== Homo sapiens Tyrosine-protein phosphatase non-receptor type 9 (PTPN9) (entries 1 to 193 of 386) ==

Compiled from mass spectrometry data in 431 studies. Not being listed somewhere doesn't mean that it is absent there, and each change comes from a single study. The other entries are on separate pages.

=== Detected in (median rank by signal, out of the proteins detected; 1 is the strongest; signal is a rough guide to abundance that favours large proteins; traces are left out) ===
  HEK293 Flp-In cells [rank 780 of 8400 (1 study)]
  Flp-In 293 cells [rank 1200 of 7700 (1 study)]
  renal proximal tubular epithelial cells [rank 1500 of 7500 (1 study)]
  renal proximal tubular epithelial cells (Homo sapiens with BK polyomavirus) [rank 1600 of 7500 (1 study)]
  cultured adipocytes [rank 1400 of 6000 (1 study)]
  iPSC-derived cortical neurons [rank 1300 of 4600 (1 study)]
  Flp-In T-REx 293 cells [rank 1800 of 8300 (1 study)]
  urothelial cells [rank 1700 of 7500 (1 study)]
  urothelial cells (Homo sapiens with BK polyomavirus) [rank 1800 of 7500 (1 study)]
  perirhinal cortex [rank 1500 of 4900 (1 study)]
  cervical squamous cell carcinoma cells [rank 1800 of 6300 (1 study)]
  pleura [rank 1700 of 5500 (1 study)]
  TEX cells [rank 1900 of 6800 (1 study)]
  iPSC-derived endothelial cells [rank 2000 of 6700 (1 study)]
  GSC456 glioblastoma stem cells [rank 2100 of 7000 (1 study)]
  mesangial cells [rank 2000 of 6800 (1 study)]
  HAP1 cells [rank 2200 of 7100 (10 studies, middle half 1500 to 2600)]
  soleus muscle [rank 2000 of 5800 (1 study)]
  pheochromocytoma cells [rank 1600 of 3600 (1 study)]
  iPSC-derived microglia [rank 2100 of 6500 (3 studies, 2100 to 2500)]
  D283 Med cells [rank 2600 of 9600 (1 study)]
  lentoid bodies [rank 2600 of 8700 (1 study)]
  K029A cells [rank 2300 of 6600 (1 study)]
  temporal cortex [rank 2000 of 4800 (2 studies, 1900 to 2100)]
  induced neurons [rank 2400 of 6700 (4 studies, 1400 to 3100)]
  MRC-5 cells (Homo sapiens with Simian adenovirus Y25 with Severe acute respiratory syndrome coronavirus 2) [rank 2200 of 5900 (1 study)]
  iPSC-derived neurons [rank 2500 of 7500 (4 studies, 2000 to 3600)]
  hippocampal graft (Homo sapiens with Mus musculus) [rank 2600 of 7600 (1 study)]
  osteoblasts [rank 2500 of 7100 (1 study)]
  NB1 cells [rank 2700 of 8300 (2 studies, 1900 to 3500)]
  bone marrow mesenchymal stem cells [rank 2500 of 7100 (1 study)]
  MRC-5 cells [rank 2300 of 5900 (1 study)]
  vertebra bone marrow [rank 2300 of 5400 (1 study)]
  skin fibroblasts [rank 2300 of 5700 (3 studies, 1900 to 3300)]
  Mast97 cells [rank 2900 of 8700 (1 study)]
  entorhinal cortex [rank 2200 of 4800 (1 study)]
  OCI-Ly1 cells [rank 2800 of 7900 (1 study)]
  ARPE-19 cells [rank 2900 of 8300 (1 study)]
  PSN1 cells [rank 3000 of 8900 (1 study)]
  HFFF2 cells (Homo sapiens with Human betaherpesvirus 5) [rank 2600 of 6800 (1 study)]
  THP-1 macrophages [rank 2100 of 4400 (2 studies, 2000 to 2200)]
  monocyte-derived mature dendritic cells (Homo sapiens with Human alphaherpesvirus 2) [rank 2000 of 3900 (1 study)]
  white matter [rank 2700 of 6900 (1 study)]
  HFFF2 cells [rank 2600 of 6700 (1 study)]
  melanoma [rank 2800 of 7400 (2 studies, 2300 to 3300)]
  hepatic stellate cells [rank 2600 of 6400 (1 study)]
  KBM-7 cells [rank 2800 of 7500 (1 study)]
  osteosarcoma cells [rank 2800 of 7100 (1 study)]
  HEK293A cells [rank 2200 of 4400 (1 study)]
  intermediate monocytes [rank 2100 of 4100 (1 study)]
  CA1 region of hippocampus [rank 2400 of 5300 (1 study)]
  pelvis bone marrow [rank 2500 of 5500 (1 study)]
  SiHa cells (Homo sapiens with Human papillomavirus type 16) [rank 2100 of 3900 (1 study)]
  prefrontal cortex [rank 3200 of 8500 (1 study)]
  BE(2)-C cells [rank 2900 of 7400 (1 study)]
  MAST109 cells [rank 3200 of 8700 (1 study)]
  MNT-1 cells [rank 2600 of 5800 (2 studies, 2300 to 2900)]
  SK-MEL-28 cells [rank 3600 of 11000 (1 study)]
  A549-hACE2 cells (Homo sapiens with Severe acute respiratory syndrome coronavirus 2) [rank 2900 of 6700 (1 study)]
  differentiated neural progenitor cells [rank 2700 of 5900 (1 study)]
  fibroblasts (Homo sapiens with Murine respirovirus) [rank 3000 of 7300 (1 study)]
  hepatocytes [rank 2400 of 4500 (1 study)]
  cerebral cortex [rank 2600 of 5500 (3 studies, 2000 to 3100)]
  patient-derived tumoroids [rank 2900 of 6600 (1 study)]
  microglia [rank 3000 of 7200 (1 study)]
  A549-hACE2 cells [rank 2900 of 6700 (1 study)]
  THP-1 cells [rank 2800 of 5900 (6 studies, 1500 to 4100)]
  SH-SY5Y cells [rank 3200 of 7500 (11 studies, middle half 3000 to 3500)]
  synovial membrane [rank 3000 of 7000 (1 study)]
  mature monocyte-derived dendritic cells (Homo sapiens with human herpesvirus 1) [rank 2300 of 3800 (1 study)]
  T cells [rank 2600 of 5100 (1 study)]
  brain [rank 2800 of 5500 (2 studies, 1800 to 3700)]
  granulosa cells [rank 2800 of 5700 (1 study)]
  A549 cells (Homo sapiens with Influenza A virus) [rank 3500 of 8600 (3 studies, 3500 to 4700)]
  kidney tubular epithelial cells [rank 3600 of 9200 (1 study)]
  SK-MEL-239 cells [rank 2600 of 4700 (1 study)]
  A549-ACE2 cells (Homo sapiens with Severe acute respiratory syndrome coronavirus 2) [rank 3000 of 6300 (1 study)]
  synovial fibroblasts [rank 2900 of 6000 (1 study)]
  iPSC-derived astrocytes (Homo sapiens with JC polyomavirus) [rank 3300 of 7600 (1 study)]
  pancreatic tumor [rank 3500 of 8200 (2 studies, 3100 to 3800)]
  A673 cells [rank 3000 of 6300 (1 study)]
  CD4+ CAR-T cells [rank 2700 of 5100 (1 study)]
  hTERT RPE-1 cells [rank 3200 of 7100 (3 studies, 2500 to 3300)]
  KCNR cells [rank 3600 of 8700 (1 study)]
  T24 cells [rank 3400 of 7700 (2 studies, 3300 to 3500)]
  hippocampus [rank 2700 of 4800 (3 studies, 2400 to 2900)]
  monocyte-derived mature dendritic cells (Homo sapiens with Human alphaherpesvirus 1) [rank 2400 of 3900 (1 study)]
  LPS141 cells [rank 3200 of 6600 (1 study)]
  U-87 MG cells [rank 3500 of 7900 (2 studies, 2600 to 4400)]
  temporal lobe [rank 2400 of 3800 (1 study)]
  giant cell tumor of bone cells [rank 3300 of 7000 (1 study)]
  MFM223 and MDA-MB-231 cells [rank 3300 of 6900 (1 study)]
  breast tumor [rank 3300 of 6700 (1 study)]
  A549-ACE2 cells [rank 3200 of 6300 (1 study)]
  T-REx-293 cells [rank 3400 of 7100 (2 studies, 2800 to 4000)]
  A549 cells (Homo sapiens with Human adenovirus C serotype 5) [rank 3000 of 5600 (1 study)]
  iPSC-derived midbrain dopaminergic neurons [rank 3300 of 6800 (2 studies, 3100 to 3600)]
  bladder cancer cell lines [rank 2800 of 4900 (1 study)]
  frontal cortex [rank 3000 of 5500 (2 studies, 2900 to 3100)]
  WM239A cells [rank 3400 of 7200 (1 study)]
  low-grade serous ovarian cancer cells [rank 2400 of 3400 (1 study)]
  iPSC-derived dopaminergic neurons [rank 3800 of 8800 (1 study)]
  HEK293 cells [rank 3400 of 7000 (30 studies, middle half 2700 to 4100)]
  SK-N-BE(2) cells [rank 3300 of 6600 (2 studies, 2800 to 3900)]
  NCI-H1568 cells [rank 3500 of 7200 (1 study)]
  hESC-derived organoids [rank 3500 of 7200 (1 study)]
  HMC3 cells [rank 3700 of 8100 (2 studies, 2300 to 5200)]
  HaCaT cells [rank 3800 of 8400 (3 studies, 3700 to 4000)]
  cortical organoids [rank 3100 of 5400 (2 studies, 2800 to 3300)]
  Calu-3 cells (Homo sapiens with Severe acute respiratory syndrome coronavirus 2) [rank 3600 of 7400 (3 studies, 1900 to 4800)]
  cancer-associated fibroblasts [rank 3400 of 6700 (2 studies, 3200 to 3600)]
  bone marrow mesenchymal stromal cells [rank 3200 of 5800 (1 study)]
  MDA-MB-468 cells [rank 4300 of 11000 (1 study)]
  skull bone marrow [rank 2800 of 4300 (1 study)]
  induced pluripotent stem cells [rank 3700 of 7800 (11 studies, middle half 3300 to 4300)]
  VCaP cells [rank 3500 of 7100 (1 study)]
  craniopharyngioma [rank 2500 of 3600 (1 study)]
  neural stem cells [rank 3800 of 8400 (2 studies, 3200 to 4400)]
  HEK293T cells [rank 3500 of 7100 (15 studies, middle half 3000 to 4000)]
  cholangiocytes [rank 3600 of 7500 (1 study)]
  LM2 cells [rank 3600 of 7400 (1 study)]
  embryoid bodies [rank 4100 of 9500 (1 study)]
  A549 cells [rank 3600 of 7300 (16 studies, middle half 3300 to 3800)]
  NCI-H660 cells [rank 4100 of 9500 (1 study)]
  iPSC-derived cardioids [rank 2900 of 4600 (1 study)]
  Jurkat cells [rank 3700 of 7500 (5 studies, 3100 to 4500)]
  lymphoma cell lines [rank 4100 of 9100 (1 study)]
  ML-2 cells [rank 3200 of 5800 (1 study)]
  SNU-C5 cells (Homo sapiens with Escherichia coli) [rank 4100 of 9100 (1 study)]
  U937 cells [rank 3400 of 6400 (1 study)]
  blood neutrophils [rank 2700 of 4100 (5 studies, 1600 to 2800)]
  GP2d cells [rank 3500 of 6700 (1 study)]
  subcutaneous adipose tissue [rank 2700 of 3900 (1 study)]
  diffuse intrinsic pontine glioma cells [rank 2800 of 4100 (1 study)]
  monocyte-derived macrophages [rank 3300 of 5800 (3 studies, 2800 to 3800)]
  embryonic stem cells [rank 3900 of 8100 (4 studies, 3300 to 4700)]
  RKO cells [rank 3600 of 7000 (3 studies, 3500 to 5100)]
  coronary artery smooth muscle cells [rank 2700 of 4000 (1 study)]
  Ramos cells [rank 3600 of 6800 (1 study)]
  blood outgrowth endothelial cells [rank 4000 of 8300 (1 study)]
  293T cells [rank 3800 of 7600 (1 study)]
  Hs 578T cells [rank 3300 of 5800 (1 study)]
  A549 cells (Homo sapiens with Influenza B virus) [rank 3200 of 5300 (1 study)]
  293T cells (Homo sapiens with Severe acute respiratory syndrome coronavirus 2) [rank 3800 of 7600 (1 study)]
  heart left ventricle [rank 3200 of 5500 (1 study)]
  glioblastoma cells [rank 3700 of 7200 (3 studies, 2600 to 4000)]
  kidney [rank 3500 of 6400 (1 study)]
  exocrine pancreas parenchyma [rank 3400 of 5900 (1 study)]
  22Rv1 cells [rank 3800 of 7300 (1 study)]
  SNU-C5 cells [rank 3900 of 8000 (1 study)]
  liver sinusoidal endothelial cells [rank 3700 of 6800 (1 study)]
  1BR3-hTERT cells [rank 3800 of 7400 (1 study)]
  MV4-11 cells [rank 3800 of 7400 (3 studies, 3600 to 4400)]
  liver endothelial cells [rank 4100 of 8400 (1 study)]
  HCCLM3 cells [rank 3400 of 5800 (1 study)]
  HCT116 cells [rank 4100 of 8300 (6 studies, 2800 to 5200)]
  NCI-H292 cells [rank 3500 of 6000 (1 study)]
  iPSC-derived neural cells [rank 4100 of 8300 (1 study)]
  ES-2 cells [rank 3100 of 4800 (1 study)]
  BT-20 cells [rank 4100 of 8100 (1 study)]
  fibroblasts (Homo sapiens with Human betaherpesvirus 5) [rank 3700 of 6900 (1 study)]
  LS1034 cells [rank 4000 of 7900 (1 study)]
  brain organoids (Homo sapiens with Oropouche virus) [rank 3300 of 5200 (1 study)]
  HT-1080 cells [rank 4200 of 8500 (2 studies, 3500 to 4900)]
  IMR-90 cells [rank 3900 of 7500 (1 study)]
  brain endothelial cells [rank 4200 of 8500 (1 study)]
  kidney endothelial cells [rank 4200 of 8500 (1 study)]
  induced hepatocytes [rank 3500 of 5900 (1 study)]
  glioma stem cells [rank 4200 of 8500 (2 studies, 3400 to 5100)]
  midbrain organoids [rank 3600 of 6300 (1 study)]
  sperm [rank 3800 of 6800 (2 studies, 3000 to 4600)]
  DLD-1 cells [rank 4400 of 8900 (3 studies, 2500 to 4900)]
  pancreatic stroma [rank 3400 of 5300 (1 study)]
  aortic smooth muscle cells [rank 3300 of 5300 (1 study)]
  articular chondrocytes [rank 3900 of 7200 (1 study)]
  BJ-5ta cells [rank 3700 of 6400 (1 study)]
  iPSC-derived retinal pigment epithelium [rank 4000 of 7600 (1 study)]
  fibroblasts [rank 4000 of 7300 (3 studies, 3000 to 4700)]
  cardiac endothelial cells [rank 4300 of 8400 (1 study)]
  lung endothelial cells [rank 4300 of 8500 (1 study)]
  SW1990 cells [rank 3900 of 7000 (1 study)]
  CD4+CCR6+ T cells [rank 3300 of 5000 (1 study)]
  iPSC-derived macrophages [rank 3400 of 5300 (3 studies, 2200 to 5700)]
  cerebral organoids [rank 4000 of 7200 (4 studies, 3600 to 4500)]
  iPSC-derived myoblasts [rank 3600 of 5700 (1 study)]
  AML cells [rank 3600 of 6000 (3 studies, 2500 to 3800)]
  KM12C cells [rank 3900 of 6800 (1 study)]
  NB4 cells [rank 3300 of 4900 (2 studies, 2500 to 4100)]
  lung [rank 4700 of 9800 (2 studies, 4500 to 4900)]
  HFF-1 cells (Homo sapiens with Human betaherpesvirus 5) [rank 3400 of 5100 (1 study)]
  Ishikawa cells [rank 3900 of 6800 (1 study)]
  TIG-3 cells [rank 3900 of 6700 (1 study)]
  DKFZ-BT66 cells [rank 3600 of 5700 (1 study)]